Title: Homo sapiens SCG2, Secretogranin-2

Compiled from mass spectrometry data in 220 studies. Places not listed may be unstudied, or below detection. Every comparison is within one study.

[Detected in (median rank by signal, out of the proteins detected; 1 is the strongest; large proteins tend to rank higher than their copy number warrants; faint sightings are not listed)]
* pheochromocytoma cells; rank 3 of 3600 (1 study)
* stem cell-derived islets; rank 25 of 4700 (1 study)
* pancreatic islets; rank 22 of 3600 (3 studies, 16 to 45)
* adrenal medulla; rank 32 of 2400 (1 study)
* paraganglioma; rank 43 of 3500 (1 study)
* K cells; rank 7 of 23 (1 study)
* pancreatic neuroendocrine neoplasm; rank 280 of 7000 (1 study)
* substantia nigra; rank 260 of 3200 (4 studies, 100 to 540)
* cerebrospinal fluid; rank 130 of 720 (32 studies, middle half 82 to 160)
* TT cells; rank 450 of 8100 (1 study)
* cortical neurons; rank 240 of 2200 (1 study)
* pancreatic β-like cell spheroids; rank 300 of 2400 (1 study)
* dentin; rank 68 of 120 (1 study)
* KCNR cells; rank 660 of 8700 (1 study)
* intestine; rank 340 of 2200 (1 study)
* craniopharyngioma; rank 460 of 3600 (1 study)
* perirhinal cortex; rank 530 of 4900 (1 study)
* entorhinal cortex; rank 560 of 4800 (1 study)
* vitreous humor; rank 200 of 600 (4 studies, 170 to 260)
* iPSC-derived neural cells; rank 750 of 8300 (1 study)
* medulla oblongata; rank 480 of 2900 (1 study)
* spinal cord; rank 260 of 820 (1 study)
* prefrontal cortex; rank 920 of 8500 (1 study)
* aqueous humor; rank 280 of 740 (6 studies, 210 to 410)
* motor cortex; rank 570 of 3000 (1 study)
* SK-N-SH cells (Homo sapiens with Severe acute respiratory syndrome coronavirus 2); rank 790 of 4600 (1 study)
* adrenal gland; rank 940 of 6300 (3 studies, 430 to 3600)
* Ewing sarcoma cells; rank 1000 of 7300 (1 study)
* amygdala; rank 510 of 1700 (1 study)
* urine; rank 640 of 2200 (3 studies, 540 to 990)
* differentiated SH-SY5Y cells; rank 500 of 1300 (1 study)
* induced neurons; rank 1100 of 6700 (4 studies, 500 to 2700)
* cerebral cortex; rank 1000 of 5500 (5 studies, 840 to 3000)
* frontal cortex; rank 870 of 3700 (5 studies, 400 to 2300)
* CA1 region of hippocampus; rank 1100 of 5300 (1 study)
* middle temporal gyrus; rank 830 of 3200 (1 study)
* neural retina; rank 420 of 810 (1 study)
* premotor cortex; rank 910 of 3700 (1 study)
* sensorimotor cortex; rank 870 of 3200 (1 study)
* parietal cortex; rank 940 of 3700 (1 study)
* hippocampus; rank 1000 of 4100 (4 studies, 900 to 1500)
* temporal lobe; rank 970 of 3800 (1 study)
* white matter; rank 1400 of 6900 (1 study)
* brain; rank 1100 of 4500 (4 studies, 650 to 2200)
* iPSC-derived dopaminergic neurons; rank 1600 of 8800 (1 study)
* BE(2)-C cells; rank 1500 of 7400 (1 study)
* iPSC-derived midbrain dopaminergic neurons; rank 1500 of 6800 (2 studies, 19 to 2900)
* subplate; rank 510 of 830 (1 study)
* exocrine pancreas parenchyma; rank 1000 of 2500 (1 study)
* midbrain organoids; rank 1000 of 2500 (1 study)
* cortical organoids; rank 1500 of 5500 (2 studies, 640 to 2400)
* NBL-S cells; rank 1400 of 3900 (1 study)
* occipital cortex; rank 1400 of 3800 (1 study)
* seminal vesicle; rank 980 of 1800 (1 study)
* SK-N-BE(2) cells; rank 1900 of 6600 (2 studies, 1600 to 2200)
* pancreatic tumor; rank 2100 of 8200 (2 studies, 1900 to 2300)
* NB1 cells; rank 2100 of 8300 (2 studies, 720 to 3600)
* dorsolateral prefrontal cortex; rank 1300 of 2800 (1 study)
* glioblastoma primary cells; rank 1400 of 3200 (1 study)
* iPSC-derived neuronal cells; rank 2200 of 7600 (1 study)
* blood serum; rank 910 of 1300 (1 study)
* glioblastoma tumor; rank 1500 of 3100 (1 study)
* pancreas; rank 2000 of 5500 (2 studies, 1400 to 2600)
* SK-N-BE(2) cells (Homo sapiens with Human alphaherpesvirus 3); rank 2100 of 5600 (1 study)
* temporal artery; rank 1800 of 4200 (1 study)
* neuroblastoma cells; rank 1700 of 3800 (1 study)
* olfactory bulb; rank 1500 of 2700 (1 study)
* exocrine pancreas; rank 2400 of 6700 (1 study)
* brainstem; rank 1900 of 4000 (1 study)
* NCI-H660 cells; rank 2900 of 9500 (1 study)
* BT-549 cells; rank 2600 of 7500 (1 study)
* high-grade glioma; rank 1500 of 2300 (1 study)
* SH-SY5Y cells; rank 2600 of 7300 (10 studies, middle half 1600 to 3400)
* CHME3 cells; rank 2000 of 3800 (1 study)
* colon; rank 2200 of 4600 (4 studies, 870 to 3600)
* iPSC-derived astrocytes; rank 2700 of 6800 (2 studies, 1000 to 4400)
* occipital artery; rank 2200 of 4200 (1 study)
* cerebral organoids; rank 2700 of 6100 (5 studies, 1000 to 5200)
* SK-N-BE(2)-C cells; rank 2400 of 4700 (1 study)
* CHLA-266 cells; rank 1800 of 2700 (1 study)
* iPSC-derived neurons; rank 2900 of 6900 (3 studies, 970 to 3600)
* Merkel cell carcinoma xenograft tumor (Homo sapiens with Mus musculus); rank 3700 of 11000 (1 study)
* BeWo b30 cells; rank 2100 of 3300 (1 study)
* cerebellum; rank 2300 of 3800 (2 studies, 2100 to 2600)
* ileum; rank 2300 of 3500 (1 study)
* SK-N-SH cells (Homo sapiens with Japanese encephalitis virus); rank 2200 of 3200 (1 study)
* glioblastoma; rank 3600 of 8300 (2 studies, 1900 to 5400)
* SK-N-SH cells; rank 2300 of 3300 (1 study)
* iPSC-derived cortical neurons; rank 2700 of 4600 (1 study)
* jejunal enterocytes; rank 3200 of 6200 (1 study)
* jejunal mucosa; rank 3400 of 6400 (1 study)
* pluripotent stem cell-derived neurons; rank 2700 of 4100 (1 study)
* colon organoids; rank 3900 of 7500 (1 study)
* choroid plexus organoids; rank 3600 of 6300 (1 study)
* temporal cortex; rank 3400 of 5300 (1 study)
* neurons; rank 3600 of 5800 (1 study)
* right atrium; rank 3500 of 5200 (2 studies, 3500 to 3600)
* glioma stem cells; rank 4700 of 8500 (2 studies, 3900 to 5400)
* enteroids; rank 4000 of 6300 (1 study)
* telencephalic organoids; rank 3900 of 5900 (1 study)
* lung; rank 4900 of 8800 (1 study)
* colon goblet cells; rank 4400 of 6800 (1 study)
* colorectal tumor; rank 5800 of 10000 (1 study)
* hippocampal graft (Homo sapiens with Mus musculus); rank 5100 of 7600 (1 study)
* induced pluripotent stem cells; rank 5300 of 8000 (3 studies, 3400 to 5400)

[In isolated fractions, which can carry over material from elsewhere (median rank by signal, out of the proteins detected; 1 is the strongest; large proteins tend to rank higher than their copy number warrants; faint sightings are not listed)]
* pancreatic cancer stem cells, culture medium; rank 8 of 1400 (1 study)
* Kelly cells, culture medium; rank 7 of 690 (1 study)
* NCI-H2081 cells, culture medium; rank 11 of 1400 (1 study)
* NBL-S cells, plasma membrane; rank 21 of 4800 (1 study)
* NB-19 cells, culture medium; rank 9 of 750 (1 study)
* pancreatic cancer cell lines, culture medium; rank 77 of 4100 (1 study)
* pancreatic cancer cells, culture medium; rank 52 of 1300 (1 study)
* caudate nucleus, extracellular vesicles; rank 46 of 840 (1 study)
* MIA PaCa-2 cells, culture medium; rank 90 of 2500 (1 study)
* lung cancer cell lines, culture medium; rank 120 of 4100 (1 study)
* prefrontal cortex, extracellular vesicles; rank 68 of 820 (1 study)
* hippocampus, lysis buffer extract; rank 160 of 4300 (1 study)
* cerebrospinal fluid, depleted of abundant proteins; rank 93 of 750 (3 studies, 65 to 200)
* iPSC-derived astrocytes, culture medium; rank 190 of 3100 (1 study)
* amniotic mesenchymal stem cells, culture medium; rank 120 of 970 (1 study)
* hippocampus, RIPA buffer extract; rank 250 of 4200 (1 study)
* amniotic epithelial cells, culture medium; rank 120 of 890 (1 study)
* NB-EBC1 cells, plasma membrane; rank 290 of 5000 (1 study)
* cancer-associated fibroblasts, culture medium; rank 260 of 4100 (1 study)
* SK-N-BE(2)-C cells, plasma membrane; rank 310 of 4900 (1 study)
* hippocampus, extracellular vesicles; rank 140 of 870 (1 study)
* blood vessel organoids, secretome; rank 110 of 510 (1 study)
* cerebral organoids, extracellular vesicles; rank 180 of 1300 (1 study)
* N/TERT keratinocytes, culture medium; rank 150 of 740 (1 study)
* colorectal cancer cell lines, culture medium; rank 360 of 4100 (1 study)
* MDA-MB-231 cells, culture medium; rank 370 of 3000 (1 study)
* aqueous humor, depleted of abundant proteins; rank 160 of 530 (1 study)
* PANC-1 cells, culture medium; rank 250 of 1200 (1 study)
* substantia nigra pars compacta, neuromelanin granules; rank 260 of 1200 (1 study)
* appendix, lysosome-enriched fraction; rank 400 of 2100 (1 study)
* HPDE cells, culture medium; rank 390 of 2000 (1 study)
* HCT116 cells, culture medium; rank 450 of 2500 (1 study)
* cerebrospinal fluid, bead-enriched fraction; rank 380 of 1500 (1 study)
* retina, lysis buffer extract; rank 660 of 4400 (1 study)
* substantia nigra, neuromelanin granules; rank 440 of 1800 (1 study)
* HBEC34-KT cells, culture medium; rank 1200 of 5000 (1 study)
* retina, RIPA buffer extract; rank 1200 of 4600 (1 study)
* spinal cord, synaptoneurosomes; rank 1400 of 5500 (1 study)
* neuroblastoma xenograft, plasma membrane; rank 1200 of 4300 (1 study)
* angular gyrus, sarkosyl-insoluble fraction; rank 1800 of 7500 (1 study)

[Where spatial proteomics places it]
* nucleus (UniProt gives secreted); NCI-H1975 cells, NCI-H727 cells
* endoplasmic reticulum (UniProt gives secreted); iNeurons

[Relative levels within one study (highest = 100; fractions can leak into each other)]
* BT-549 cells 100, HCC1569 cells 15, HCC1187 cells 14, HCC1937 cells 13, down to HCC1954 cells 11
* BT-549 cells 100, HCC1599 cells 24, HCC1937 cells 22, MDA-MB-468 cells 22, down to SUM185PE cells 18
* cortical neurons 100, neural progenitor cells 1
* TT cells 100, COR-L24 cells 1
* spinal cord 100, subplate 45
* pancreatic cancer cell lines culture medium 100, lung cancer cell lines culture medium 95, cancer-associated fibroblasts culture medium 52, colorectal cancer cell lines culture medium 39
* NCI-H23 cells culture medium 100, NCI-H1975 cells culture medium 6

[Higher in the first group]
* amniotic fluid supernatant from human fetal pregnancies | myelomeningocele vs healthy fetuses | 1.6x (n=18)
* concentrated conditioned medium of human bone marrow-derived multipotent stromal cells cultured in serum-free medium | CHIR99021 vs untreated | 1.7x (n=4)
* human cerebral organoids derived from stem cells | day 43 vs day 0 of differentiation | 3.1x (n=4)
* human cerebral organoids derived from stem cells | day 70 vs day 0 of differentiation | 3.8x (n=4)
* human cerebral organoids derived from stem cells | day 120 vs day 0 of differentiation | 4.3x (n=4)
* cortical neurons differentiated from human induced pluripotent stem cells vs neural progenitor cells differentiated from human induced pluripotent stem cells | neurons vs neural progenitor cells | 80x (n=6)
* 10-week cortical organoids differentiated from human induced pluripotent stem cells vs human induced pluripotent stem cells (UCLiOO017-A-1 line) | cortical organoids (IDMA medium) vs undifferentiated iPSCs | quantified only in IDMA organoid (n=3)
* 10-week cortical organoids differentiated from human induced pluripotent stem cells vs human induced pluripotent stem cells (UCLiOO017-A-1 line) | cortical organoids (BrainPhys medium) vs undifferentiated iPSCs | quantified only in BrainPhys organoid (n=3)
* human neural stem cells differentiated in culture for 14 days vs human neural stem cells in culture | 14 days of differentiation (PBS) vs undifferentiated | quantified only in PBS (n=3)
* human IMR-32 neuroblastoma cells stably transduced with shRNA lentivirus | PHLDA1 silencing vs control shRNA | 21x (n=5)
* human hiPSC-derived Ngn2-induced neurons vs human hiPSCs | Ngn2-induced neurons (18 days) vs hiPSCs | 27x (n=2)
* H9 human embryonic stem cells differentiating into induced neurons by NGN2 induction | day 6 vs day 0 of neuronal differentiation | 4.7x (n=2)
* H9 human embryonic stem cells differentiating into induced neurons by NGN2 induction | day 8 vs day 0 of neuronal differentiation | 12x (n=2)
* H9 human embryonic stem cells differentiating into induced neurons by NGN2 induction | day 10 vs day 0 of neuronal differentiation | 24x (n=2)
* H9 human embryonic stem cells differentiating into induced neurons by NGN2 induction | day 12 vs day 0 of neuronal differentiation | 30x (n=2)
* human iPSC-derived cardiomyocytes | day 60 vs day 5 of maturation, cTnC D65A mutant | 4.3x (n=3)
* human KOLF2.1J iPSCs differentiated into neurons in culture | day 7 of neuronal differentiation vs undifferentiated iPSCs | 2.5x (n=5)
* human KOLF2.1J iPSCs differentiated into neurons in culture | day 10 of neuronal differentiation vs undifferentiated iPSCs | 5.8x (n=5)
* human KOLF2.1J iPSCs differentiated into neurons in culture | day 14 of neuronal differentiation vs undifferentiated iPSCs | 4.9x (n=5)
* human KOLF2.1J iPSCs differentiated into neurons in culture | day 21 of neuronal differentiation vs undifferentiated iPSCs | 6.7x (n=5)
* human KOLF2.1J iPSCs differentiated into neurons in culture | day 28 of neuronal differentiation vs undifferentiated iPSCs | 5.6x (n=5)
* human LUHMES cells differentiated towards neurons in culture | day 15 of differentiation vs day 0, wild type | quantified only in WT day 15 (n=3)
* early-stage non-small cell lung cancer tumours | large cell neuroendocrine carcinoma vs adenocarcinoma | 3.4x (n=10)
* human NCI-H510 small cell lung cancer cells with doxycycline-inducible ONECUT2 | ONECUT2 induction with doxycycline vs uninduced | 2.9x (n=4)
* neural progenitor cells differentiated from human induced pluripotent stem cells vs human induced pluripotent stem cells | neural progenitor cells vs pluripotent stem cells | quantified only in NPC (n=6)
* human PaTu-8902 pancreatic cancer cells | 500 nM brequinar (7 days) vs DMSO | 1.7x (n=3)
* human ReNcell neural stem cells differentiated into neurons | day 8 vs day 0 of neuronal induction, 2D culture | 1.7x (n=2)
* human ReNcell neural stem cells differentiated into neurons | day 18 vs day 0 of neuronal induction, 2D culture | 5.2x (n=2)
* human SH-SY5Y neuroblastoma cells | retinoic acid (7 days) vs vehicle | 20x (n=3)
* human SH-SY5Y neuroblastoma cells | differentiated vs undifferentiated, wild type | 3.7x (n=3)
* human SH-SY5Y neuroblastoma cells | FT671 vs DMSO, undifferentiated | 2.7x (n=3)
* human SH-SY5Y neuroblastoma cells | retinoic acid in 10% FBS for 6 days vs undifferentiated | 11x (n=3)
* human SH-SY5Y neuroblastoma cells | retinoic acid then retinoic acid plus TPA in 10% FBS for 6 days vs undifferentiated | 8.1x (n=3)
* human SH-SY5Y neuroblastoma cells | retinoic acid in 3% FBS for 6 days vs undifferentiated | 13x (n=3)
* human SH-SY5Y neuroblastoma cells | retinoic acid then retinoic acid plus TPA in 3% FBS for 6 days vs undifferentiated | 9.9x (n=3)
* intact dorsal forebrain-enriched telencephalic organoids grown from human H9 embryonic stem cells | day 60 vs day 40 | 1.7x (n=3)
* urine of adult people | CKD stage 3 vs healthy controls | 13x (n=6)
* urine of adult people | CKD stage 5 vs healthy controls | 7.8x (n=6)

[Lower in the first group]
* adrenal gland tissue from children | adrenocortical tumour vs normal adrenal tissue | 1.8x (n=32)
* colon tissue from colorectal cancer patients | colorectal cancer tumor vs adjacent normal tissue | 1.5x (n=45)
* colorectal adenocarcinoma tissue of colorectal cancer patients vs colonic mucosa of colorectal cancer patients | colorectal adenocarcinoma vs matched benign colonic mucosa | quantified only in Normal mucosa (n=15)
* human HCT116 cells with auxin-inducible degron-tagged UPF1 | auxin-induced UPF1 depletion (12 h) vs DMSO | 1.8x (n=3)
* human HCT116 cells with auxin-inducible degron-tagged UPF1 | auxin-induced UPF1 depletion (15 h) vs DMSO | 1.9x (n=5)
* human HCT116 cells with auxin-inducible degron-tagged UPF1 | auxin-induced UPF1 depletion (18 h) vs DMSO | 1.9x (n=5)
* human HCT116 cells with auxin-inducible degron-tagged UPF1 | auxin-induced UPF1 depletion (24 h) vs DMSO | 3.2x (n=4)
* H9 human embryonic stem cells differentiating into induced neurons by NGN2 induction | day 2 vs day 0 of neuronal differentiation | 1.6x (n=2)
* day-12 induced neurons derived from human H9 embryonic stem cells | FAM134A/B/C and TEX264 quadruple knockout vs wild type | 1.3x (n=3)
* day-12 induced neurons derived from human H9 embryonic stem cells | FAM134A/B/C, TEX264 and CCPG1 quintuple knockout vs wild type | 1.4x (n=3)
* day-12 induced neurons derived from human H9 embryonic stem cells | ATG12 knockout vs wild type | 2.3x (n=3)
* day-12 induced neurons derived from human H9 embryonic stem cells | Torin vs untreated, in quintuple ER-phagy receptor knockout | 1.4x (n=3)
* human KOLF2.1J iPSCs differentiated into neurons in culture | day 3 of neuronal differentiation vs undifferentiated iPSCs | 3.8x (n=5)
* human iPSC-derived (KOLF2.1J) neurons differentiated for 21 days | HSV-1 (MOI 1, 5 days) vs mock infection | 1.8x (n=3)
* conditioned medium of human LX-2 hepatic stellate cell line | TGF-β1 vs untreated | 1.6x (n=4)
* human NB1 neuroblastoma cells | ALKAL2 (24 h) vs untreated | 1.3x (n=2)
* human NCI-H2030 lung cancer cells | CDS2 knockout vs control sgRNA | 1.7x (n=4)
* hSYN1::dTomato-positive cells FACS-sorted from telencephalic organoids grown from human H9 dual reporter stem cells | day 120 vs day 40 in hSYN1::dTomato+ neurons | 3x (n=3)
* post-mortem olfactory bulb of human adults | amyotrophic lateral sclerosis vs control | 1.9x (n=8)
* conditioned medium of human pancreatic stellate cells | crenolanib vs PDGFB | 7.4x (n=3)
* human PaTu-8902 pancreatic cancer cells | 5 uM brequinar (24 h) vs DMSO | 1.3x (n=3)
* neurons differentiated from human pluripotent stem cells | fragile X syndrome vs control | 2.9x (n=4)
* human ReNcell neural stem cells differentiated into neurons | day 3 vs day 0 of neuronal induction, 3D culture | 3.2x (n=2)
* human ReNcell neural stem cells differentiated into neurons | day 8 vs day 0 of neuronal induction, 3D culture | 2.5x (n=2)
* human ReNcell neural stem cells differentiated into neurons | day 18 vs day 0 of neuronal induction, 3D culture | 2x (n=2)
* human SH-SY5Y neuroblastoma cells | heterozygous USP7 knockout vs wild type, differentiated | 1.7x (n=3)
* human SK-N-BE2 neuroblastoma cells | VZV infection (48 h) vs uninfected | 1.6x (n=12)

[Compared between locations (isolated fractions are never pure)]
* extracellular vesicles isolated by density gradient from postmortem brain tissue of individuals with Alzheimer's disease | density fraction 7 (mitochondria-enriched EVs) vs fraction 4 (endo-lysosomal-enriched EVs) | 3.3x lower (n=8)
* Homo sapiens culture medium | CAF secretome vs colorectal cancer cell secretome | 1.3x higher (n=9)
* cortical brain tissue of healthy adult humans | isolated cerebral vessels vs bulk cortical tissue | 6x lower (n=4)
* Homo sapiens cerebrospinal fluid | extracellular vesicles vs input CSF | 12x lower (n=2, technical repeats)
* FACS-sorted cells from human duodenal organoids | TPH1-Venus positive enterochromaffin cells vs TPH1-Venus negative cells | quantified only in TPH1 positive (n=5)
* Homo sapiens | islets vs exocrine tissue, non-pregnant | 40x higher (n=6)
* Homo sapiens | tumor cell compartment vs stroma compartment, primary tumor | 3.2x higher (n=12)
* formalin-fixed paraffin-embedded mid-gestation human fetal brain tissue (14-16 gestational weeks) | spinal cord vs cerebral cortex | quantified only in spinal cord (n=6)
* laser-microdissected formalin-fixed post-mortem human brain tissue | white matter vs cortex in control brain | 5.2x lower (n=3)

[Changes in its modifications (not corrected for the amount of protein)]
* S555 phosphorylation (P13521): human pancreatic ductal adenocarcinoma cells | copanlisib plus subasumstat (24 h) vs vehicle control (24 h) | 2x higher (n=3)
* S556 phosphorylation (P13521): human pancreatic ductal adenocarcinoma cells | copanlisib plus subasumstat (24 h) vs vehicle control (24 h) | 1.8x higher (n=3)